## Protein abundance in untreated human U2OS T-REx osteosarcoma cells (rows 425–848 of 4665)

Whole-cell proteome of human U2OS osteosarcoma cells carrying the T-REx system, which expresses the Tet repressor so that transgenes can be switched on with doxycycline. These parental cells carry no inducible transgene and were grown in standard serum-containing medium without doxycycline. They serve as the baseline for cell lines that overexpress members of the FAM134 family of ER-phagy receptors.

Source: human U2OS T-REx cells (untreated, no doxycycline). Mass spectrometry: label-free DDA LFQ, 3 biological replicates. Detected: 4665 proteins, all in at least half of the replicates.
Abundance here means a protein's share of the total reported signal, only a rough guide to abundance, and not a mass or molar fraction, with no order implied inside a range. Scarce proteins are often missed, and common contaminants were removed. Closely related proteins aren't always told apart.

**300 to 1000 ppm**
ABHD14B (Putative protein-lysine deacylase ABHD14B); ACADVL (Very long-chain specific acyl-CoA dehydrogenase, mitochondrial); ACAT1 (Acetyl-CoA acetyltransferase, mitochondrial); ACAT2 (Acetyl-CoA acetyltransferase, cytosolic); ACO1 (Cytoplasmic aconitate hydratase); ACOT2/ACOT1 (Acyl-coenzyme A thioesterase 2, mitochondrial); ACTR3 (Actin-related protein 3); AIMP1 (Aminoacyl tRNA synthase complex-interacting multifunctional protein 1); AIMP2 (Aminoacyl tRNA synthase complex-interacting multifunctional protein 2); AKR1A1 (Aldo-keto reductase family 1 member A1); ALDH1B1 (Aldehyde dehydrogenase X, mitochondrial); ALDH7A1 (Alpha-aminoadipic semialdehyde dehydrogenase); ANXA7 (Annexin A7); AP2B1 (AP-2 complex subunit beta); APEH (Acylamino-acid-releasing enzyme); APRT (Adenine phosphoribosyltransferase).
ARCN1 (Coatomer subunit delta); ARF1 (ADP-ribosylation factor 1); ASNS (Asparagine synthetase [glutamine-hydrolyzing]); ATP5PB (ATP synthase peripheral stalk subunit b, mitochondrial); BLMH (Bleomycin hydrolase); BLVRB (Flavin reductase (NADPH)); BTF3 (Transcription factor BTF3); BUB3 (Mitotic checkpoint protein BUB3); CALD1 (Caldesmon); CAPN2 (Calpain-2 catalytic subunit); CCAR2 (Cell cycle and apoptosis regulator protein 2); CDC37 (Hsp90 co-chaperone Cdc37); CDC42 (Cell division control protein 42 homolog); CKAP4 (Cytoskeleton-associated protein 4); CKAP5 (Cytoskeleton-associated protein 5); CLUH (Clustered mitochondria protein homolog).
CPNE3 (Copine-3); CSDE1 (Cold shock domain-containing protein E1); CSRP1 (Cysteine and glycine-rich protein 1); CYB5R3 (NADH-cytochrome b5 reductase 3); DCTN2 (Dynactin subunit 2); DDX19A (ATP-dependent RNA helicase DDX19A); DDX6 (Probable ATP-dependent RNA helicase DDX6); DHX15 (ATP-dependent RNA helicase DHX15); DHX9 (ATP-dependent RNA helicase A); DLD (Dihydrolipoyl dehydrogenase, mitochondrial); DNAJC7 (DnaJ homolog subfamily C member 7); DPYSL3 (Dihydropyrimidinase-related protein 3); DUT (Deoxyuridine 5'-triphosphate nucleotidohydrolase, mitochondrial); ECHS1 (Enoyl-CoA hydratase, mitochondrial); EHD1 (EH domain-containing protein 1); EIF1 (Eukaryotic translation initiation factor 1).
EIF2S3/EIF2S3B (Eukaryotic translation initiation factor 2 subunit 3); EIF3C/EIF3CL (Eukaryotic translation initiation factor 3 subunit C); EIF3D (Eukaryotic translation initiation factor 3 subunit D); EIF3E (Eukaryotic translation initiation factor 3 subunit E); EIF3L (Eukaryotic translation initiation factor 3 subunit L); EIF4B (Eukaryotic translation initiation factor 4B); EIF5B (Eukaryotic translation initiation factor 5B); ELOC (Elongin-C); EPB41L2 (Band 4.1-like protein 2); EPB41L3 (Band 4.1-like protein 3); ESYT1 (Extended synaptotagmin-1); FKBP3 (Peptidyl-prolyl cis-trans isomerase FKBP3); GFUS (GDP-L-fucose synthase); GLO1 (Lactoylglutathione lyase); GLRX3 (Glutaredoxin-3); GLUD1/GLUD2 (Glutamate dehydrogenase 1, mitochondrial).
GPS1 (COP9 signalosome complex subunit 1); H3-3A/H3-4/H3-5 (Histone H3.3); HAT1 (Histone acetyltransferase type B catalytic subunit); HDGF (Hepatoma-derived growth factor); HNRNPA2B1 (Heterogeneous nuclear ribonucleoproteins A2/B1); HSD17B10 (3-hydroxyacyl-CoA dehydrogenase type-2); HSP90AB2P (Putative heat shock protein HSP 90-beta 2); IDH1 (Isocitrate dehydrogenase [NADP] cytoplasmic); ILF3 (Interleukin enhancer-binding factor 3); JPT1 (Jupiter microtubule associated homolog 1); KHSRP (Far upstream element-binding protein 2); KIF11 (Kinesin-like protein KIF11); MAGED2 (Melanoma-associated antigen D2); MAGOHB (Protein mago nashi homolog 2); MAPK1 (Mitogen-activated protein kinase 1); MAT2A (S-adenosylmethionine synthase isoform type-2).
MSH2 (DNA mismatch repair protein Msh2); MTHFD1L (Monofunctional C1-tetrahydrofolate synthase, mitochondrial); MVP (Major vault protein); MYH10 (Myosin-10); MYL12B (Myosin regulatory light chain 12B); NACA (Nascent polypeptide-associated complex subunit alpha, muscle-specific form); NAMPT (Nicotinamide phosphoribosyltransferase); NME1 (Nucleoside diphosphate kinase A); NNMT (Nicotinamide N-methyltransferase); NSF (Vesicle-fusing ATPase); NSFL1C (NSFL1 cofactor p47); NSUN2 (RNA cytosine C(5)-methyltransferase NSUN2); NUTF2 (Nuclear transport factor 2); OAT (Ornithine aminotransferase, mitochondrial); PALLD (Palladin); PCMT1 (Protein-L-isoaspartate(D-aspartate) O-methyltransferase).
PFDN2 (Prefoldin subunit 2); PFKM (ATP-dependent 6-phosphofructokinase, muscle type); PFKP (ATP-dependent 6-phosphofructokinase, platelet type); PLS3 (Plastin-3); PNP (Purine nucleoside phosphorylase); PPM1G (Protein phosphatase 1G); PPP2CA (Serine/threonine-protein phosphatase 2A catalytic subunit alpha isoform); PRMT5 (Protein arginine N-methyltransferase 5); PRPF19 (Pre-mRNA-processing factor 19); PSMB4 (Proteasome subunit beta type-4); PSMB6 (Proteasome subunit beta type-6); PSMD14 (26S proteasome non-ATPase regulatory subunit 14); PSMD7 (26S proteasome non-ATPase regulatory subunit 7); PSMD8 (26S proteasome non-ATPase regulatory subunit 8); PYCR1 (Pyrroline-5-carboxylate reductase 1, mitochondrial); RAC1/RAC3 (Ras-related C3 botulinum toxin substrate 1).
RCN1 (Reticulocalbin-1); RPL12 (Large ribosomal subunit protein uL11); RPL22 (Large ribosomal subunit protein eL22); RPL23 (Large ribosomal subunit protein uL14); RPL24 (Large ribosomal subunit protein eL24); RPL29 (Large ribosomal subunit protein eL29); RPL30 (Large ribosomal subunit protein eL30); RPL31 (Large ribosomal subunit protein eL31); RPL34 (Large ribosomal subunit protein eL34); RPL35 (Large ribosomal subunit protein uL29); RPN2 (Dolichyl-diphosphooligosaccharide--protein glycosyltransferase subunit 2); RPS10 (Small ribosomal subunit protein eS10); RPS15A (Small ribosomal subunit protein uS8); RPS21 (Small ribosomal subunit protein eS21); RPS23 (Small ribosomal subunit protein uS12); RPS26 (Small ribosomal subunit protein eS26).
RRM2 (Ribonucleoside-diphosphate reductase subunit M2); RUVBL1 (RuvB-like 1); SAR1A (Small COPII coat GTPase SAR1A); SDHA (Succinate dehydrogenase [ubiquinone] flavoprotein subunit, mitochondrial); SEC24C (Protein transport protein Sec24C); SEC31A (Protein transport protein Sec31A); SEPTIN11 (Septin-11); SERBP1 (SERPINE1 mRNA-binding protein 1); SF1 (Splicing factor 1); SF3A1 (Splicing factor 3A subunit 1); SF3B1 (Splicing factor 3B subunit 1); SNRPD2 (Small nuclear ribonucleoprotein Sm D2); SORD (Sorbitol dehydrogenase); SPTAN1 (Spectrin alpha chain, non-erythrocytic 1); SRP68 (Signal recognition particle subunit SRP68); SRP72 (Signal recognition particle subunit SRP72).
STAT1 (Signal transducer and activator of transcription 1-alpha/beta); SUMO2 (Small ubiquitin-related modifier 2); SYNCRIP (Heterogeneous nuclear ribonucleoprotein Q); TAGLN (Transgelin); TBCA (Tubulin-specific chaperone A); TK1 (Thymidine kinase, cytosolic); TMSB4X (Thymosin beta-4); TPR (Nucleoprotein TPR); TUBA3E (Tubulin alpha-3E chain); TXNDC5 (Thioredoxin domain-containing protein 5); UBA6 (Ubiquitin-like modifier-activating enzyme 6); UBE2N (Ubiquitin-conjugating enzyme E2 N); USP14 (Ubiquitin carboxyl-terminal hydrolase 14); VAPA (Vesicle-associated membrane protein-associated protein A); VPS35 (Vacuolar protein sorting-associated protein 35); YBX1 (Y-box-binding protein 1).
ZYX (Zyxin).

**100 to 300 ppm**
ACOT7 (Cytosolic acyl coenzyme A thioester hydrolase); ACSL3 (Fatty acid CoA ligase Acsl3); ACTN4 (Alpha-actinin-4); ACTR2 (Actin-related protein 2); ADH5 (Alcohol dehydrogenase class-3); ADK (Adenosine kinase); AFG3L2 (Mitochondrial inner membrane m-AAA protease component AFG3L2); AGPS (Alkyldihydroxyacetonephosphate synthase, peroxisomal); AHCYL1 (S-adenosylhomocysteine hydrolase-like protein 1); AHNAK2 (Protein AHNAK2); AK1 (Adenylate kinase isoenzyme 1); ALCAM (CD166 antigen); ALDH9A1 (4-trimethylaminobutyraldehyde dehydrogenase); AMPD2 (AMP deaminase 2); ANXA11 (Annexin A11); ANXA3 (Annexin A3); AP1G1 (AP-1 complex subunit gamma-1); API5 (Apoptosis inhibitor 5); ARHGAP1 (Rho GTPase-activating protein 1); ARPC1B (Actin-related protein 2/3 complex subunit 1B); ATL3 (Atlastin-3); ATOX1 (Copper transport protein ATOX1); ATP2A2 (Sarcoplasmic/endoplasmic reticulum calcium ATPase 2); ATP5F1C (ATP synthase F(1) complex subunit gamma, mitochondrial); ATP5MG (ATP synthase F(0) complex subunit g, mitochondrial); ATP5PD (ATP synthase peripheral stalk subunit d, mitochondrial).
ATP6V1A (V-type proton ATPase catalytic subunit A); B2M (Beta-2-microglobulin); B4DLN1 (Mitochondrial dicarboxylate carrier); BANF1 (Barrier-to-autointegration factor); BCAT1 (Branched-chain-amino-acid aminotransferase, cytosolic); BLVRA (Biliverdin reductase A); C1QBP (Complement component 1 Q subcomponent-binding protein, mitochondrial); CALB2 (Calretinin); CALU (Calumenin); CAPN1 (Calpain-1 catalytic subunit); CARS1 (Cysteine--tRNA ligase, cytoplasmic); CAVIN1 (Caveolae-associated protein 1); CCDC47 (PAT complex subunit CCDC47); CDV3 (Protein CDV3 homolog); CHD4 (Chromodomain-helicase-DNA-binding protein 4); CIAPIN1 (Anamorsin); CKB (Creatine kinase B-type); CLTA (Clathrin light chain A); CMPK1 (UMP-CMP kinase); CNBP (CCHC-type zinc finger nucleic acid binding protein); COPB1 (Coatomer subunit beta); COPS3 (COP9 signalosome complex subunit 3); COPS4 (COP9 signalosome complex subunit 4); COX4I1 (Cytochrome c oxidase subunit 4 isoform 1, mitochondrial); CPOX (Oxygen-dependent coproporphyrinogen-III oxidase, mitochondrial); CSNK2A1/CSNK2A3 (Casein kinase II subunit alpha).
CSNK2A2 (Casein kinase II subunit alpha'); CSNK2B (Casein kinase II subunit beta); CSTB (Cystatin-B); CSTF2 (Cleavage stimulation factor subunit 2); CTNNB1 (Catenin beta-1); CTNND1 (Catenin delta-1); CTSB (Cathepsin B); CTTN (Src substrate cortactin); CUL2 (Cullin-2); CUL4B (Cullin-4B); CUTA (Protein CutA); CYFIP1 (Cytoplasmic FMR1-interacting protein 1); CYRIB (CYFIP-related Rac1 interactor B); DBNL (Drebrin-like protein); DDOST (Dolichyl-diphosphooligosaccharide--protein glycosyltransferase 48 kDa subunit); DDX3X/DDX3Y (ATP-dependent RNA helicase DDX3X); DIAPH1 (Protein diaphanous homolog 1); DLAT (Dihydrolipoyllysine-residue acetyltransferase component of pyruvate dehydrogenase complex, mitochondrial); DLST (Dihydrolipoyllysine-residue succinyltransferase component of 2-oxoglutarate dehydrogenase complex, mitochondrial); DNAJA2 (DnaJ homolog subfamily A member 2); DNAJB1 (DnaJ homolog subfamily B member 1); DNAJC8 (DnaJ homolog subfamily C member 8); DNM2 (Dynamin-2); DNPEP (Aspartyl aminopeptidase); DPP3 (Dipeptidyl peptidase 3); DST (Dystonin).
DSTN (Destrin); DYNC1LI1 (Cytoplasmic dynein 1 light intermediate chain 1); ECPAS (Proteasome adapter and scaffold protein ECM29); EFTUD2 (116 kDa U5 small nuclear ribonucleoprotein component); EIF2A (Eukaryotic translation initiation factor 2A); EIF2B2 (Translation initiation factor eIF2B subunit beta); EIF3G (Eukaryotic translation initiation factor 3 subunit G); EIF3H (Eukaryotic translation initiation factor 3 subunit H); EIF3J (Eukaryotic translation initiation factor 3 subunit J); EIF5 (Eukaryotic translation initiation factor 5); EIF6 (Eukaryotic translation initiation factor 6); ENO2 (Gamma-enolase); ERH (Enhancer of rudimentary homolog); ERO1A (ERO1-like protein alpha); ERP44 (Endoplasmic reticulum resident protein 44); ETF1 (Eukaryotic peptide chain release factor subunit 1); ETFA (Electron transfer flavoprotein subunit alpha, mitochondrial); FDPS (Farnesyl pyrophosphate synthase); FHL2 (Four and a half LIM domains protein 2); FKBP10 (Peptidyl-prolyl cis-trans isomerase FKBP10); G3BP1 (Ras GTPase-activating protein-binding protein 1); GALE (UDP-glucose 4-epimerase); GDI1 (Rab GDP dissociation inhibitor alpha); GEMIN5 (Gem-associated protein 5); GNPDA1 (Glucosamine-6-phosphate deaminase 1); GNPNAT1 (Glucosamine 6-phosphate N-acetyltransferase).
GPD2 (Glycerol-3-phosphate dehydrogenase, mitochondrial); GPHN (Gephyrin); GRHPR (Glyoxylate reductase/hydroxypyruvate reductase); GRPEL1 (GrpE protein homolog 1, mitochondrial); GRSF1 (G-rich sequence factor 1); GSR (Glutathione reductase, mitochondrial); GSS (Glutathione synthetase); H0Y858 (Toll-like receptor 9); H2AC14/H2AC12/H2AJ/… (Histone H2A type 1-J); H2BC13/H2BC14/H2BC15/… (Histone H2B type 1-L); H4C1 (Histone H4); HACD3 (Very-long-chain (3R)-3-hydroxyacyl-CoA dehydratase 3); HARS1 (Histidine--tRNA ligase, cytoplasmic); HCFC1 (Host cell factor 1); HDAC2 (Histone deacetylase 2); HDLBP (Vigilin); HGS (Hepatocyte growth factor-regulated tyrosine kinase substrate); HK1 (Hexokinase-1); HLA-B (HLA class I histocompatibility antigen, B alpha chain); HNRNPL (Heterogeneous nuclear ribonucleoprotein L); HNRNPUL1 (Heterogeneous nuclear ribonucleoprotein U-like protein 1); HSD17B4 (Peroxisomal multifunctional enzyme type 2); IARS2 (Isoleucine--tRNA ligase, mitochondrial); IDH3A (Isocitrate dehydrogenase [NAD] subunit alpha, mitochondrial); ILK (Scaffold protein ILK); ITGA3 (Integrin alpha-3).
KHDRBS1 (KH domain-containing, RNA-binding, signal transduction-associated protein 1); KIF4A (Chromosome-associated kinesin KIF4A); KLC2 (Kinesin light chain 2); KPNA6 (Importin subunit alpha-7); LARP1 (La-related protein 1); LUC7L2 (Putative RNA-binding protein Luc7-like 2); MANF (Mesencephalic astrocyte-derived neurotrophic factor); MAP2K1 (Dual specificity mitogen-activated protein kinase kinase 1); MCTS1 (Malignant T-cell-amplified sequence 1); ME2 (NAD-dependent malic enzyme, mitochondrial); MTAP (S-methyl-5'-thioadenosine phosphorylase); MTHFD2 (Bifunctional methylenetetrahydrofolate dehydrogenase/cyclohydrolase, mitochondrial); MTREX (Exosome RNA helicase MTR4); MYO1C (Unconventional myosin-Ic); NAA15 (N-alpha-acetyltransferase 15, NatA auxiliary subunit); NANS (N-acetylneuraminate-9-phosphate synthase); NAP1L4 (Nucleosome assembly protein 1-like 4); NCAPG (Condensin complex subunit 3); NCAPH (Condensin complex subunit 2); NLN (Neurolysin, mitochondrial); NQO1 (NAD(P)H dehydrogenase [quinone] 1); NUDT21 (Cleavage and polyadenylation specificity factor subunit 5); OGDH (2-oxoglutarate dehydrogenase complex component E1); OTUB1 (Ubiquitin thioesterase OTUB1); PAFAH1B3 (Platelet-activating factor acetylhydrolase IB subunit alpha1); PAK2 (Serine/threonine-protein kinase PAK 2).
PAPSS2 (Bifunctional 3'-phosphoadenosine 5'-phosphosulfate synthase 2); PCNP (PEST proteolytic signal-containing nuclear protein); PDHA1 (Pyruvate dehydrogenase E1 component subunit alpha, somatic form, mitochondrial); PDIA4 (Protein disulfide-isomerase A4); PDLIM4 (PDZ and LIM domain protein 4); PEPD (Xaa-Pro dipeptidase); PFDN5 (Prefoldin subunit 5); PGM1 (Phosphoglucomutase-1); PLAA (Phospholipase A-2-activating protein); PMPCA (Mitochondrial-processing peptidase subunit alpha); PNPO (Pyridoxine-5'-phosphate oxidase); PNPT1 (Polyribonucleotide nucleotidyltransferase 1, mitochondrial); POLR2B (DNA-directed RNA polymerase II subunit RPB2); POR (NADPH--cytochrome P450 reductase); PPID (Peptidyl-prolyl cis-trans isomerase D); PPIF (Peptidyl-prolyl cis-trans isomerase F, mitochondrial); PPME1 (Protein phosphatase methylesterase 1); PPP2R1B (Serine/threonine-protein phosphatase 2A 65 kDa regulatory subunit A beta isoform); PRDX4 (Peroxiredoxin-4); PRPS1 (Ribose-phosphate pyrophosphokinase 1); PSAP (Prosaposin); PSMB7 (Proteasome subunit beta type-7); PSMD6 (26S proteasome non-ATPase regulatory subunit 6); PSMD9 (26S proteasome non-ATPase regulatory subunit 9); PSME3 (Proteasome activator complex subunit 3); PTPA (Serine/threonine-protein phosphatase 2A activator).
PTPN1 (Tyrosine-protein phosphatase non-receptor type 1); PTPN11 (Tyrosine-protein phosphatase non-receptor type 11); PYGB (Glycogen phosphorylase, brain form); PYGL (Glycogen phosphorylase, liver form); RAB10 (Ras-related protein Rab-10); RAB1B (Ras-related protein Rab-1B); RAB5C (Ras-related protein Rab-5C); RAB7A (Ras-related protein Rab-7a); RBBP7 (Histone-binding protein RBBP7); RBM8A (RNA-binding protein 8A); RCC2 (Protein RCC2); RDX (Radixin); RHOA (Transforming protein RhoA); RPA1 (Replication protein A 70 kDa DNA-binding subunit); RPA2 (Replication protein A 32 kDa subunit); RPL36 (Large ribosomal subunit protein eL36); RPL36AL (Ribosomal protein eL42-like); RPL37A (Large ribosomal subunit protein eL43); RPS15 (Small ribosomal subunit protein uS19); RPS24 (Small ribosomal subunit protein eS24); RPS27L (Ribosomal protein eS27-like); RPS29 (Small ribosomal subunit protein uS14); RTRAF (RNA transcription, translation and transport factor protein); SAE1 (SUMO-activating enzyme subunit 1); SARS1 (Serine--tRNA ligase, cytoplasmic); SBDS (Ribosome maturation protein SBDS).
SCRN1 (Secernin-1); SEC22B (Vesicle-trafficking protein SEC22b); SEC23A (Protein transport protein Sec23A); SF3A3 (Splicing factor 3A subunit 3); SF3B2 (Splicing factor 3B subunit 2); SFXN1 (Sideroflexin-1); SKP1 (S-phase kinase-associated protein 1); SMC1A (Structural maintenance of chromosomes protein 1A); SMCHD1 (Structural maintenance of chromosomes flexible hinge domain-containing protein 1); SMS (Spermine synthase); SNRNP200 (U5 small nuclear ribonucleoprotein 200 kDa helicase); SNRPD1 (Small nuclear ribonucleoprotein Sm D1); SNX2 (Sorting nexin-2); SOD2 (Superoxide dismutase [Mn], mitochondrial); SPR (Sepiapterin reductase); SRI (Sorcin); SRP14 (Signal recognition particle 14 kDa protein); SRP9 (Signal recognition particle 9 kDa protein); SRRT (Serrate RNA effector molecule homolog); SYNE1 (Nesprin-1); SYNE2 (Nesprin-2); TARDBP (TAR DNA-binding protein 43); TBCB (Tubulin-folding cofactor B); TCEA1 (Transcription elongation factor A protein 1); TIGAR (Fructose-2,6-bisphosphatase TIGAR); TIMM44 (Mitochondrial import inner membrane translocase subunit TIM44).
TMED10 (Transmembrane emp24 domain-containing protein 10); TOMM34 (Mitochondrial import receptor subunit TOM34); TOMM70 (Mitochondrial import receptor subunit TOM70); TPM4 (Tropomyosin alpha-4 chain); TRIM25 (E3 ubiquitin/ISG15 ligase TRIM25); TRMT112 (Multifunctional methyltransferase subunit TRM112-like protein); TSN (Translin); TWF1 (Twinfilin-1); TWF2 (Twinfilin-2); TXLNA (Alpha-taxilin); TXNL1 (Thioredoxin-like protein 1); U2AF2 (Splicing factor U2AF 65 kDa subunit); UBA2 (SUMO-activating enzyme subunit 2); UBE2D3/UBE2D2 (Ubiquitin-conjugating enzyme E2 D3); UBE2I (SUMO-conjugating enzyme UBC9); UBE2K (Ubiquitin-conjugating enzyme E2 K); UBE2L3 (Ubiquitin-conjugating enzyme E2 L3); UBQLN1 (Ubiquilin-1); UBR4 (E3 ubiquitin-protein ligase UBR4); UGDH (UDP-glucose 6-dehydrogenase); UMPS (Uridine 5'-monophosphate synthase); UQCRC1 (Cytochrome b-c1 complex subunit 1, mitochondrial); USP7 (Ubiquitin carboxyl-terminal hydrolase 7); VAT1 (Synaptic vesicle membrane protein VAT-1 homolog); VBP1 (Prefoldin subunit 3); VDAC1 (Non-selective voltage-gated ion channel VDAC1).
VDAC2 (Non-selective voltage-gated ion channel VDAC2); VTA1 (Vacuolar protein sorting-associated protein VTA1 homolog); WARS1 (Tryptophan--tRNA ligase, cytoplasmic).